## APZ42_017620, Uncharacterized protein, Daphnia magna

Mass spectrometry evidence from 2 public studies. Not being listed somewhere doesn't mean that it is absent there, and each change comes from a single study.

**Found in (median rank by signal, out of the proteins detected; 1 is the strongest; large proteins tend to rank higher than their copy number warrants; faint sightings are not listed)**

- gut — rank 460 of 5000 (1 study)
- whole body — rank 1200 of 4400 (1 study)
- whole organism — rank 980 of 2300 (1 study)